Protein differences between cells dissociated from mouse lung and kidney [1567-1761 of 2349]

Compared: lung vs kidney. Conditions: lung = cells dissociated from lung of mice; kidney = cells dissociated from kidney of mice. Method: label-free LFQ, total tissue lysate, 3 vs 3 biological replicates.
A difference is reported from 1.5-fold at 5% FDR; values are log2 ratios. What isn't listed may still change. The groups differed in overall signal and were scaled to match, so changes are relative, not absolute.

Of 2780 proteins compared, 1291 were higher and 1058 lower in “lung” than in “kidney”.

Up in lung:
• NADPH--cytochrome P450 reductase (Por)  +1.6, q=6e-07
• Large ribosomal subunit protein uL30 (Rpl7)  +1.6, q=0.0005
• Thioredoxin (Txn)  +1.6, q=2e-05
• Large ribosomal subunit protein uL2 (Rpl8)  +1.6, q=1e-05
• THO complex subunit 4 (Alyref)  +1.6, q=0.0008
• UMP-CMP kinase 2, mitochondrial (Cmpk2)  +1.6, q=2e-05
• Actin-related protein 2/3 complex subunit 2 (Arpc2)  +1.6, q=4e-06
• Purine nucleoside phosphorylase (Pnp)  +1.6, q=6e-05
• Large ribosomal subunit protein uL18 (Rpl5)  +1.6, q=6e-05
• Eukaryotic translation initiation factor 3 subunit H (Eif3h)  +1.6, q=0.003
• Large ribosomal subunit protein uL15 (Rpl27a)  +1.6, q=0.02
• Eukaryotic translation initiation factor 3 subunit I (Eif3i)  +1.6, q=5e-05
• AP-2 complex subunit beta (Ap2b1)  +1.6, q=0.0005
• NAD-dependent protein deacetylase sirtuin-2 (Sirt2)  +1.6, q=0.0005
• Leucyl-cystinyl aminopeptidase (Lnpep)  +1.6, q=1e-05
• Heterogeneous nuclear ribonucleoprotein K (Hnrnpk)  +1.6, q=0.0003
• Protein lin-7 homolog C (Lin7c)  +1.6, q=0.004
• Lysophosphatidylserine lipase ABHD12 (Abhd12)  +1.6, q=0.0001
• 26S proteasome regulatory subunit 4 (Psmc1)  +1.6, q=3e-05
• Hippocalcin-like protein 1 (Hpcal1)  +1.6, q=8e-05
• Progranulin (Grn)  +1.6, q=3e-06
• Lysosomal acid lipase/cholesteryl ester hydrolase (Lipa)  +1.6, q=4e-06
• Prolyl endopeptidase (Prep)  +1.6, q=3e-05
• Serine/threonine-protein phosphatase 2A catalytic subunit alpha isoform (Ppp2ca)  +1.6, q=2e-05
• Large ribosomal subunit protein uL24 (Rpl26)  +1.5, q=0.0001
• Heat shock 70 kDa protein 4L (Hspa4l)  +1.5, q=8e-05
• Lysosome-associated membrane glycoprotein 2 (Lamp2)  +1.5, q=1e-05
• Tubulin alpha-4A chain (Tuba4a)  +1.5, q=6e-06
• Syntaxin-4 (Stx4)  +1.5, q=0.0002
• Spectrin beta chain, non-erythrocytic 1 (Sptbn1)  +1.5, q=3e-06
• Protein canopy homolog 4 (Cnpy4)  +1.5, q=0.0003
• Syntaxin-binding protein 2 (Stxbp2)  +1.5, q=0.0005
• Large ribosomal subunit protein eL8 (Rpl7a)  +1.5, q=6e-05
• Podocalyxin (Podxl)  +1.5, q=0.02
• Oxysterol-binding protein 1 (Osbp)  +1.5, q=0.002
• SWI/SNF-related matrix-associated actin-dependent regulator of chromatin subfamily A member 5 (Smarca5)  +1.5, q=0.003
• Golgi resident protein GCP60 (Acbd3)  +1.5, q=0.0006
• S-adenosylhomocysteine hydrolase-like protein 1 (Ahcyl1)  +1.5, q=5e-05
• Vacuolar protein sorting-associated protein 26A (Vps26a)  +1.5, q=0.0003
• Small ribosomal subunit protein eS27 (Rps27)  +1.5, q=0.0001
• GDP-mannose 4,6 dehydratase (Gmds)  +1.5, q=0.0005
• Tubulin alpha-1C chain (Tuba1c)  +1.5, q=0.001
• Integrin alpha-6 (Itga6)  +1.5, q=0.0001
• Tubulin beta-5 chain (Tubb5)  +1.5, q=0.0007
• Splicing factor 3B subunit 1 (Sf3b1)  +1.4, q=0.004
• Calumenin (Calu)  +1.4, q=0.0002
• cAMP-dependent protein kinase type II-alpha regulatory subunit (Prkar2a)  +1.4, q=0.006
• Vesicle-fusing ATPase (Nsf)  +1.4, q=6e-06
• Selenide, water dikinase 1 (Sephs1)  +1.4, q=0.003
• Obg-like ATPase 1 (Ola1)  +1.4, q=0.001
• Polypyrimidine tract-binding protein 1 (Ptbp1)  +1.4, q=3e-05
• Sideroflexin-3 (Sfxn3)  +1.4, q=6e-06
• Transketolase (Tkt)  +1.4, q=6e-06
• Calcium/calmodulin-dependent protein kinase type II subunit delta (Camk2d)  +1.4, q=0.0001
• Core histone macro-H2A.1 (Macroh2a1)  +1.4, q=0.0002
• Sorcin (Sri)  +1.4, q=9e-06
• Indolethylamine N-methyltransferase (Inmt)  +1.3, q=3e-06
• Proteasome subunit beta type-5 (Psmb5)  +1.3, q=0.0006
• Proteasome subunit alpha type-7 (Psma7)  +1.3, q=2e-05
• Transitional endoplasmic reticulum ATPase (Vcp)  +1.3, q=2e-06
• N(4)-(beta-N-acetylglucosaminyl)-L-asparaginase (Aga)  +1.3, q=0.0003
• PRA1 family protein 3 (Arl6ip5)  +1.3, q=2e-05
• 26S proteasome non-ATPase regulatory subunit 5 (Psmd5)  +1.3, q=0.004
• UDP-glucose:glycoprotein glucosyltransferase 1 (Uggt1)  +1.3, q=0.0003

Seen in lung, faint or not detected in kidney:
• Zinc finger X-chromosomal protein (Zfx)  3/3 replicates
• GMP reductase 2 (Gmpr2)  3/3 replicates
• Jupiter microtubule associated homolog 2 (Jpt2)  3/3 replicates
• Monocarboxylate transporter 4 (Slc16a3)  3/3 replicates
• Lymphatic vessel endothelial hyaluronic acid receptor 1 (Lyve1)  3/3 replicates
• Rho-related GTP-binding protein RhoB (Rhob)  3/3 replicates
• Multimerin-1 (Mmrn1)  3/3 replicates
• C-X-C motif chemokine 15 (Cxcl15)  3/3 replicates
• Tumor susceptibility gene 101 protein (Tsg101)  3/3 replicates
• Protein phosphatase 3 catalytic subunit alpha (Ppp3ca)  3/3 replicates
• Sarcolemmal membrane-associated protein (Slmap)  3/3 replicates
• Dynactin subunit 4 (Dctn4)  3/3 replicates
• LIM domain and actin-binding protein 1 (Lima1)  3/3 replicates
• Phosphatidylinositol 5-phosphate 4-kinase type-2 alpha (Pip4k2a)  3/3 replicates
• DNA replication licensing factor MCM7 (Mcm7)  3/3 replicates
• NmrA-like family domain-containing protein 1 (Nmral1)  3/3 replicates
• Synaptogyrin-2 (Syngr2)  3/3 replicates
• Carbonyl reductase [NADPH] 3 (Cbr3)  3/3 replicates
• Protein unc-119 homolog A (Unc119)  3/3 replicates
• Large ribosomal subunit protein eL39 (Rpl39)  3/3 replicates
• Neutrophil elastase (Elane)  3/3 replicates
• Synaptotagmin-like protein 4 (Sytl4)  3/3 replicates
• cAMP-dependent protein kinase catalytic subunit alpha (Prkaca)  3/3 replicates
• Ribosomal protein S6 kinase alpha-1 (Rps6ka1)  3/3 replicates
• Large ribosomal subunit protein eL42 (Rpl36a)  3/3 replicates
• Cytosolic phospholipase A2 (Pla2g4a)  3/3 replicates
• Paladin (Pald1)  3/3 replicates
• Ataxin-10 (Atxn10)  3/3 replicates
• Apoptosis regulator BAX (Bax)  3/3 replicates
• Tensin-2 (Tns2)  3/3 replicates
• Beta-arrestin-1 (Arrb1)  3/3 replicates
• NEDD8 ultimate buster 1 (Nub1)  3/3 replicates
• Histone-binding protein RBBP4 (Rbbp4)  3/3 replicates
• EGF domain-specific O-linked N-acetylglucosamine transferase (Eogt)  3/3 replicates
• Microtubule-associated protein 4 (Map4)  3/3 replicates
• C-type lectin domain family 7 member A (Clec7a)  3/3 replicates
• Stromal membrane-associated protein 1 (Smap1)  3/3 replicates
• Transcriptional regulator protein Pur-beta (Purb)  3/3 replicates
• Guanine nucleotide-binding protein G(o) subunit alpha (Gnao1)  3/3 replicates
• UDP-N-acetylglucosamine transferase subunit ALG14 (Alg14)  3/3 replicates
• Zinc transporter ZIP4 (Slc39a4)  3/3 replicates
• Lysophospholipase D GDPD1 (Gdpd1)  3/3 replicates
• GTP-binding protein Rheb (Rheb)  3/3 replicates
• GRB2-related adaptor protein 2 (Grap2)  3/3 replicates
• Protein disulfide isomerase Creld1 (Creld1)  3/3 replicates
• Sterol O-acyltransferase 1 (Soat1)  3/3 replicates
• Proteasome inhibitor PI31 subunit (Psmf1)  3/3 replicates
• Phosphatidylinositol 3,4,5-trisphosphate 5-phosphatase 1 (Inpp5d)  3/3 replicates
• Cyclin-dependent kinase inhibitor 1B (Cdkn1b)  3/3 replicates
• Beta-1-syntrophin (Sntb1)  3/3 replicates
• Casein kinase I isoform alpha (Csnk1a1)  3/3 replicates
• Monoglyceride lipase (Mgll)  3/3 replicates
• Ubiquitin carboxyl-terminal hydrolase 4 (Usp4)  3/3 replicates
• Nidogen-1 (Nid1)  3/3 replicates
• Serine/threonine-protein kinase N1 (Pkn1)  3/3 replicates
• Galectin-9 (Lgals9)  3/3 replicates
• Stromal membrane-associated protein 2 (Smap2)  3/3 replicates
• Inositol polyphosphate 1-phosphatase (Inpp1)  3/3 replicates
• Interferon-induced 35 kDa protein homolog (Ifi35)  3/3 replicates
• Cytochrome P450 4F3 (Cyp4f3)  3/3 replicates
• Heterogeneous nuclear ribonucleoprotein L-like (Hnrnpll)  3/3 replicates
• Interleukin-18 (Il18)  3/3 replicates
• Core-binding factor subunit beta (Cbfb)  3/3 replicates
• Unconventional myosin-If (Myo1f)  3/3 replicates

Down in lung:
• Pyruvate dehydrogenase protein X component, mitochondrial (Pdhx)  -1.7, q=2e-05
• Optic atrophy 3 protein homolog (Opa3)  -1.7, q=3e-05
• Isoamyl acetate-hydrolyzing esterase 1 homolog (Iah1)  -1.7, q=4e-05
• Iron-sulfur cluster assembly enzyme ISCU (Iscu)  -1.7, q=1e-05
• Large ribosomal subunit protein bL21m (Mrpl21)  -1.7, q=0.0003
• Phosphoglycerate mutase 1 (Pgam1)  -1.7, q=4e-05
• Stress-70 protein, mitochondrial (Hspa9)  -1.7, q=9e-07
• Cytochrome c oxidase subunit 4 isoform 1, mitochondrial (Cox4i1)  -1.7, q=4e-07
• Alpha-2-macroglobulin receptor-associated protein (Lrpap1)  -1.7, q=4e-05
• Phosphoglycerate kinase 1 (Pgk1)  -1.7, q=9e-07
• 2-oxoglutarate dehydrogenase complex component E1 (Ogdh)  -1.7, q=7e-07
• Dihydrolipoyllysine-residue acetyltransferase component of pyruvate dehydrogenase complex, mitochondrial (Dlat)  -1.7, q=9e-07
• Small ribosomal subunit protein uS2m (Mrps2)  -1.7, q=0.0008
• Acetyl-coenzyme A synthetase, cytoplasmic (Acss2)  -1.7, q=0.001
• ATP synthase F(1) complex subunit alpha, mitochondrial (Atp5f1a)  -1.7, q=6e-07
• ADP/ATP translocase 1 (Slc25a4)  -1.7, q=1e-06
• Peroxiredoxin-5, mitochondrial (Prdx5)  -1.7, q=1e-06
• Oxysterol-binding protein-related protein 8 (Osbpl8)  -1.7, q=0.002
• Phosphoglucomutase-1 (Pgm1)  -1.6, q=1e-05
• Large ribosomal subunit protein uL29m (Mrpl47)  -1.6, q=4e-05
• Large ribosomal subunit protein bL17m (Mrpl17)  -1.6, q=0.0003
• V-type proton ATPase subunit H (Atp6v1h)  -1.6, q=0.0002
• Mitochondrial import inner membrane translocase subunit TIM16 (Pam16)  -1.6, q=0.0007
• Thioredoxin-dependent peroxide reductase, mitochondrial (Prdx3)  -1.6, q=3e-05
• ER membrane protein complex subunit 1 (Emc1)  -1.6, q=1e-05
• Fatty-acid amide hydrolase 1 (Faah)  -1.6, q=3e-05
• Mitochondrial calcium uniporter regulator 1 (Mcur1)  -1.6, q=0.0003
• ATP synthase F(1) complex catalytic subunit beta, mitochondrial (Atp5f1b)  -1.6, q=9e-07
• Succinate dehydrogenase assembly factor 2, mitochondrial (Sdhaf2)  -1.6, q=0.0002
• Pyruvate dehydrogenase E1 component subunit beta, mitochondrial (Pdhb)  -1.6, q=1e-06
• Prohibitin-2 (Phb2)  -1.6, q=9e-07
• Ubiquinone biosynthesis monooxygenase COQ6, mitochondrial (Coq6)  -1.6, q=0.0001
• Small integral membrane protein 1 (Smim1)  -1.6, q=0.0001
• Mitochondrial import inner membrane translocase subunit Tim10 B (Timm10b)  -1.6, q=2e-05
• DnaJ homolog subfamily A member 3, mitochondrial (Dnaja3)  -1.6, q=1e-05
• Mitochondrial Rho GTPase 1 (Rhot1)  -1.6, q=3e-05
• V-type proton ATPase subunit B, brain isoform (Atp6v1b2)  -1.6, q=6e-06
• 5-formyltetrahydrofolate cyclo-ligase (Mthfs)  -1.6, q=6e-05
• Malectin (Mlec)  -1.6, q=4e-06
• NADH dehydrogenase [ubiquinone] iron-sulfur protein 6, mitochondrial (Ndufs6)  -1.6, q=9e-06
• Large ribosomal subunit protein uL4m (Mrpl4)  -1.6, q=0.0002
• Aquaporin-1 (Aqp1)  -1.6, q=0.0002
• Peptidyl-prolyl cis-trans isomerase C (Ppic)  -1.5, q=0.001
• Vigilin (Hdlbp)  -1.5, q=0.0004
• Large ribosomal subunit protein uL15m (Mrpl15)  -1.5, q=9e-05
• (3R)-3-hydroxyacyl-CoA dehydrogenase (Hsd17b8)  -1.5, q=8e-06
• Mitochondrial import inner membrane translocase subunit Tim23 (Timm23)  -1.5, q=0.0002
• Copper transport protein ATOX1 (Atox1)  -1.5, q=3e-05
• Malonyl-CoA-acyl carrier protein transacylase, mitochondrial (Mcat)  -1.5, q=2e-05
• Acetyl-CoA acetyltransferase, cytosolic (Acat2)  -1.5, q=0.0002
• Protein SCO1 homolog, mitochondrial (Sco1)  -1.5, q=0.0005
• NADH-cytochrome b5 reductase 1 (Cyb5r1)  -1.5, q=0.002
• Large ribosomal subunit protein uL14m (Mrpl14)  -1.5, q=9e-05
• NADH dehydrogenase [ubiquinone] 1 beta subcomplex subunit 6 (Ndufb6)  -1.5, q=2e-05
• Sterol-4-alpha-carboxylate 3-dehydrogenase, decarboxylating (Nsdhl)  -1.5, q=0.0003
• Non-selective voltage-gated ion channel VDAC2 (Vdac2)  -1.5, q=7e-07
• Very-long-chain enoyl-CoA reductase (Tecr)  -1.5, q=0.0002
• Methylmalonyl-CoA epimerase, mitochondrial (Mcee)  -1.5, q=9e-05
• V-type proton ATPase subunit G 1 (Atp6v1g1)  -1.5, q=3e-05
• Eukaryotic translation initiation factor 2 subunit 2 (Eif2s2)  -1.5, q=0.003
• Large ribosomal subunit protein mL53 (Mrpl53)  -1.5, q=4e-05
• Peptidyl-prolyl cis-trans isomerase B (Ppib)  -1.5, q=6e-06
• Large ribosomal subunit protein uL11m (Mrpl11)  -1.5, q=0.0003
• Bifunctional phosphoribosylaminoimidazole carboxylase/phosphoribosylaminoimidazole succinocarboxamide synthetase (Paics)  -1.5, q=0.0005
• Protein kinase C and casein kinase substrate in neurons protein 2 (Pacsin2)  -1.5, q=5e-05

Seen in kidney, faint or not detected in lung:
• DNA/RNA-binding protein KIN17 (Kin)  3/3 replicates
• Protein FAM210B, mitochondrial (Fam210b)  3/3 replicates